Rhodotorula toruloides RHTO_04302 (Dephospho-CoA kinase)

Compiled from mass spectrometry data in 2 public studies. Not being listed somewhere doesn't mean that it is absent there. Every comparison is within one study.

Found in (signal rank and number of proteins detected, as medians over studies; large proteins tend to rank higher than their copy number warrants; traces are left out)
- cultured cells [no. 1500 of 2800 (1 study)]

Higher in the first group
- 120 h stationary phase vs 48 h exponential phase [Rhodotorula toruloides cells grown on xylose in batch bioreactors]: 1.8-fold (n=3)
- 168 h late stationary phase vs 48 h exponential phase [Rhodotorula toruloides cells grown on xylose in batch bioreactors]: 1.8-fold (n=3)